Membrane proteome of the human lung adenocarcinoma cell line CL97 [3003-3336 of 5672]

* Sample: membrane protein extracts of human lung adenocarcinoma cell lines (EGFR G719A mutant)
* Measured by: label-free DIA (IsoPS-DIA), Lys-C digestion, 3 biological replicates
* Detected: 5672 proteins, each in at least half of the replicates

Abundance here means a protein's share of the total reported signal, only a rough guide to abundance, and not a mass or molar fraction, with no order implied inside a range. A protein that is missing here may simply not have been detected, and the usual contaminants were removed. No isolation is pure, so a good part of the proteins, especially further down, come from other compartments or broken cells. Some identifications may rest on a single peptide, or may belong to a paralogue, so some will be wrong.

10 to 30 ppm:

| gene name | known location |
| --- | --- |
| ABCC5 | basolateral cell membrane and Golgi |
| ACIN1 | nucleus and nucleoplasm |
| ACVR1B | cell membrane |
| ADCY6 | cell membrane and cell projection |
| ADIPOR1 | cell membrane |
| ADK | nucleus and cytoplasm |
| ADNP | nucleus and chromosome |
| ALDH3B1 | cell membrane |
| ALDOB | cytoplasm and cytosol |
| ANGPTL2 | secreted |
| ANXA6 | cytoplasm and melanosome |
| AP3S1 | Golgi and cytoplasmic vesicle membrane |
| ARAP1 | cytoplasm and Golgi |
| AREL1 |  |
| ARFGAP1 | cytoplasm and Golgi |
| ARHGAP35 | cytoplasm and cytoskeleton |
| ARL2 | mitochondrion and cytoplasm |
| ARMCX2 | mitochondrion |
| ASH2L | nucleus |
| ATP6V1B2 | apical cell membrane and melanosome |
| ATXN10 | cytoplasm and perinuclear region |
| B3GNT2 | Golgi |
| B4GALNT3 | Golgi |
| BCL2L1 | mitochondrion and cytoplasmic vesicle |
| BST2 | Golgi and cell membrane |
| C1orf226 |  |
| C6orf89 | Golgi and midbody |
| CAPZA1 | cytoplasm and cytoskeleton |
| CAVIN2 | cytoplasm and cytosol |
| CCDC126 | secreted |
| CCDC127 |  |
| CCDC137 | chromosome |
| CCDC191 |  |
| CDC37 | cytoplasm |
| CDH17 | cell membrane |
| CDH6 | cell membrane |
| CDK4 | cytoplasm and nucleus |
| CELF1 | nucleus and cytoplasm |
| CENPV | chromosome and centromere |
| CEP55 | cytoplasm and cytoskeleton |
| CERT1 | cytoplasm and Golgi |
| CHD1L | nucleus and chromosome |
| CHDH | mitochondrion |
| CHERP | cytoplasm and perinuclear region |
| CHMP1A | cytoplasm and endosome membrane |
| CHMP2A | late endosome membrane and nucleus |
| CHMP2B | cytoplasm and cytosol |
| CHMP4A | cytoplasmic vesicle membrane and late endosome membrane |
| CHST7 | Golgi |
| CLASP2 | cytoplasm and cytoskeleton |
| CLPB | mitochondrion |
| CMPK1 | nucleus and cytoplasm |
| CNEP1R1 | nucleus and cytoplasm |
| CNN3 |  |
| COG5 | cytoplasm and cytosol |
| COPS2 | cytoplasm and nucleus |
| COQ2 | mitochondrion |
| COX18 | mitochondrion |
| COX6A1 | mitochondrion |
| CP | secreted |
| CPSF7 | nucleus and cytoplasm |
| CPVL |  |
| CSTF3 | nucleus |
| CTSL | lysosome and apical cell membrane |
| CXorf38 |  |
| DDRGK1 | endoplasmic reticulum |
| DDX42 | cytoplasm and nucleus |
| DDX50 | nucleus and nucleolus |
| DIABLO | mitochondrion and cytoplasm |
| DIS3 | cytoplasm and nucleus |
| ECHDC3 | mitochondrion |
| ECSIT | cytoplasm and nucleus |
| EDC3 | cytoplasm and p-body |
| EEFSEC | cytoplasm and nucleus |
| EFNA5 | cell membrane and membrane |
| ELAVL1 | cytoplasm and nucleus |
| ENC1 | nucleus and cytoplasm |
| EPN1 | cytoplasm and cell membrane |
| EPS15L1 | cell membrane and nucleus |
| EPS8 | cytoplasm and cell cortex |
| ERGIC2 | endoplasmic reticulum and Golgi |
| ESD | cytoplasm and cytoplasmic vesicle |
| EVPL | cell junction and desmosome |
| EXOC1 | midbody and midbody ring |
| EXOC8 | cytoplasm and perinuclear region |
| EXOSC5 | nucleus and nucleolus |
| F2RL1 | cell membrane |
| FADS2 | endoplasmic reticulum |
| FARP2 |  |
| FGFBP1 | secreted and extracellular space |
| FIBP | nucleus and endomembrane system |
| FKBP3 | nucleus |
| FKBP4 | cytoplasm and cytosol |
| FOCAD | cell junction and focal adhesion |
| FUBP1 | nucleus |
| FYCO1 | cytoplasmic vesicle and autophagosome |
| GALK1 |  |
| GALNT13 | Golgi |
| GCNT2 | Golgi |
| GET4 | cytoplasm and cytosol |
| GGA1 | Golgi and endosome membrane |
| GINM1 | membrane |
| GIPC1 | cytoplasm and membrane |
| GLIPR1 | membrane |
| GLUL | cytoplasm and cytosol |
| GM2A | lysosome |
| GNE | cytoplasm and cytosol |
| GOLGA1 | Golgi and cytoplasmic vesicle |
| GRB10 | cytoplasm |
| GRB2 | nucleus and cytoplasm |
| GSTP1 | cytoplasm and mitochondrion |
| HAUS2 | cytoplasm and cytoskeleton |
| HEBP1 | cytoplasm |
| HERPUD2 | membrane |
| HNRNPLL |  |
| HSPG2 | secreted and extracellular space |
| IDI1 | peroxisome |
| IGF2BP2 | nucleus and cytoplasm |
| IL10RB | membrane |
| IMP4 | nucleus and nucleolus |
| INTS11 | nucleus and cytoplasm |
| IPO8 | cytoplasm and nucleus |
| IQGAP2 |  |
| ISOC2 | cytoplasm and nucleus |
| IVD | mitochondrion |
| KAT7 | nucleus and chromosome |
| KCT2 | membrane |
| KLB | cell membrane |
| KLC1 | cell projection and growth cone |
| L3HYPDH |  |
| LAMTOR4 | lysosome |
| LAPTM4A | endomembrane system |
| LARP4 | cytoplasm and stress granule |
| LETMD1 | mitochondrion and nucleus |
| LGMN | lysosome |
| LIMK1 | cytoplasm and nucleus |
| LMF1 | endoplasmic reticulum |
| LOXL2 | secreted and extracellular space |
| LPP | nucleus and cytoplasm |
| LSM14A | cytoplasm and p-body |
| LTA4H | cytoplasm |
| LYAR | nucleus and nucleolus |
| MAP1LC3B2/MAP1LC3B | cytoplasmic vesicle and autophagosome membrane |
| MAP2K3 |  |
| MAT2A |  |
| MBOAT2 | endoplasmic reticulum |
| MDN1 | nucleus and nucleolus |
| ME1 | cytoplasm |
| MEMO1 |  |
| MESD | endoplasmic reticulum |
| MFSD14B | membrane |
| MFSD3 | membrane |
| MIGA1 | mitochondrion |
| MLLT1 | nucleus |
| MPP7 | membrane and lateral cell membrane |
| MRPL13 | mitochondrion |
| MRPL2 | mitochondrion |
| MRPL24 | mitochondrion |
| MRPL49 | mitochondrion |
| MRPL9 | mitochondrion |
| MRPS27 | cytoplasm and mitochondrion |
| MRPS30 | mitochondrion |
| MRPS35 | mitochondrion |
| MSMO1 | endoplasmic reticulum |
| MT-CO3 | mitochondrion |
| MTMR1 | cell membrane and cytoplasm |
| MYLK | cytoplasm and cell projection |
| NAP1L4 | nucleus and cytoplasm |
| NARS1 | cytoplasm |
| NAXE | mitochondrion and secreted |
| NBR1 | cytoplasm and cytoplasmic vesicle |
| NCAPG | nucleus and cytoplasm |
| NCAPG2 | nucleus |
| NCOA4 | cytoplasmic vesicle and autophagosome |
| NDUFAB1 | mitochondrion |
| NDUFV1 | mitochondrion |
| NECTIN1 | cell membrane and cell junction |
| NGDN | nucleus and nucleolus |
| NKAP | nucleus |
| NKRF | nucleus and nucleolus |
| NOL11 | nucleus and nucleolus |
| NSUN2 | nucleus and nucleolus |
| NUP98 | nucleus and nuclear pore complex |
| P4HA2 | endoplasmic reticulum |
| PALLD | cytoplasm and cytoskeleton |
| PAPSS1 |  |
| PARK7 | cell membrane and cytoplasm |
| PDCD10 | cytoplasm and Golgi |
| PDS5B | nucleus |
| PDZD11 | secreted and cytoplasm |
| PEA15 | cytoplasm |
| PEX19 | cytoplasm and peroxisome |
| PFN2 | cytoplasm and cytoskeleton |
| PGM1 | cytoplasm |
| PGM3 |  |
| PHLDA2 | cytoplasm and membrane |
| PHYKPL | mitochondrion |
| PKN2 | cytoplasm and nucleus |
| PLK1 | nucleus and chromosome |
| PLPP3 | cell membrane and basolateral cell membrane |
| PMM2 | cytoplasm |
| PMPCA | mitochondrion |
| PMPCB | mitochondrion |
| PNKP | nucleus and chromosome |
| POGLUT3 | endoplasmic reticulum |
| POLR1B | nucleus and nucleolus |
| POLRMT | mitochondrion |
| PPCS |  |
| PPFIBP2 |  |
| PPP1R37 |  |
| PPP1R7 | nucleus |
| PPP2R1B |  |
| PPWD1 | nucleus |
| PRIM1 |  |
| PRKAG2 |  |
| PRKAR2A | cytoplasm and cell membrane |
| PRMT5 | cytoplasm and nucleus |
| PRPF3 | nucleus |
| PSMB7 | cytoplasm and nucleus |
| PSMD8 |  |
| PTK2 | cell junction and focal adhesion |
| PTMA | nucleus |
| RAB17 | recycling endosome membrane and melanosome |
| RAB2B | cell membrane and endoplasmic reticulum |
| RAB37 | cytoplasmic vesicle and cell projection |
| RALBP1 | cell membrane and cytoplasm |
| RAP1GDS1 | cytoplasm and cytosol |
| RASAL2 |  |
| RBM25 | nucleus and cytoplasm |
| RBM8A | nucleus and cytoplasm |
| RBMX2 | nucleus |
| RDH10 | microsome membrane and endoplasmic reticulum |
| RELA | nucleus and cytoplasm |
| RETREG1 | Golgi and endoplasmic reticulum |
| RHOB | late endosome membrane and cell membrane |
| RMC1 | lysosome and late endosome membrane |
| RNF40 | nucleus |
| RNF5 | cell membrane and mitochondrion |
| RPF2 | nucleus and nucleolus |
| RPRD1B | nucleus |
| S100A16 | nucleus and nucleolus |
| SAP18 | nucleus and cytoplasm |
| SARAF | endoplasmic reticulum |
| SCAP | endoplasmic reticulum and Golgi |
| SCIN | cytoplasm and cytoskeleton |
| SDR39U1 |  |
| SEC23IP | cytoplasmic vesicle and copii-coated vesicle membrane |
| SF3B4 | nucleus |
| SFN | cytoplasm and nucleus |
| SGMS1 | Golgi |
| SH3BGRL3 | cytoplasm and cytosol |
| SH3KBP1 | cytoplasm and cytoskeleton |
| SH3TC2 |  |
| SHMT1 | cytoplasm |
| SLC12A9 | cell membrane and lysosome |
| SLC25A14 | mitochondrion |
| SLC25A15 | mitochondrion |
| SLC25A21 | mitochondrion |
| SLC25A30 | mitochondrion |
| SLC25A46 | mitochondrion |
| SLC35C1 | Golgi |
| SLC35E2B | membrane |
| SLC6A9 | cell membrane |
| SLFN11 | nucleus and chromosome |
| SLFN13 | cytoplasm |
| SMU1 | cytoplasm and nucleus |
| SNRPB2 | nucleus |
| SNX18 | endomembrane system and endosome membrane |
| SNX9 | cytoplasmic vesicle membrane and cell membrane |
| SORT1 | Golgi and endosome membrane |
| SRSF11 | nucleus |
| SRSF5 | nucleus |
| ST3GAL6 | Golgi |
| STAM2 | cytoplasm and early endosome membrane |
| STMN3 | Golgi and cell projection |
| STRIP2 | cytoplasm |
| SWAP70 | cytoplasm and cell membrane |
| TAP1 | endoplasmic reticulum |
| TARBP1 |  |
| TASOR | nucleus and chromosome |
| TBC1D2 | cytoplasm and cytoplasmic vesicle |
| TBCD | cell junction and tight junction |
| TCOF1 | nucleus and nucleolus |
| TDRKH | cytoplasm and mitochondrion |
| TFCP2/TFCP2L1 | nucleus |
| TGFB2 | secreted and extracellular space |
| THRAP3 | nucleus and nucleoplasm |
| THSD7A | cell membrane and cell projection |
| THUMPD3 | cytoplasm |
| TIAL1 | nucleus and cytoplasm |
| TK1 | cytoplasm |
| TLN2 | cytoplasm and cell junction |
| TMC7 | membrane |
| TMCO3 | membrane |
| TMEM219 | cell membrane |
| TMEM38B | endoplasmic reticulum |
| TMEM68 | endoplasmic reticulum |
| TOP2B | nucleus and nucleolus |
| TOR1A | endoplasmic reticulum and nucleus |
| TPD52 |  |
| TRAF2 | cytoplasm |
| TRAM2 | membrane |
| TRIM14 | mitochondrion and cytoplasmic vesicle |
| TRNT1 | mitochondrion and cytoplasm |
| TUBGCP2 | cytoplasm and cytoskeleton |
| TUBGCP3 | cytoplasm and cytoskeleton |
| TUSC2 |  |
| TWNK | mitochondrion |
| TXLNA |  |
| TXNDC15 | cell projection and cilium membrane |
| TXNL1 | cytoplasm and nucleus |
| TXNRD2 | mitochondrion |
| UBA5 | cytoplasm and nucleus |
| UBASH3A | cytoplasm and nucleus |
| UBE2G2 | endoplasmic reticulum and lipid droplet |
| UBQLN1 | cytoplasm and nucleus |
| UFC1 |  |
| UFD1 | nucleus and cytoplasm |
| UGT8 | membrane and endoplasmic reticulum |
| UQCR11 | mitochondrion |
| USP22 | nucleus and cytoplasm |
| VASP | cytoplasm and cytoskeleton |
| VPS25 | cytoplasm and endosome membrane |
| VPS36 | cytoplasm and endosome |
| VPS52 | Golgi and endosome membrane |
| VPS53 | Golgi and endosome membrane |
| WDR74 | nucleus and nucleolus |
| XPO5 | nucleus and cytoplasm |
| XPOT | nucleus and cytoplasm |
| XYLT2 | Golgi and secreted |
| YIPF6 | Golgi |
| ZC3H15 | cytoplasm and nucleus |
| ZDHHC2 | postsynaptic density and postsynaptic recycling endosome membrane |
| ZSWIM2 |  |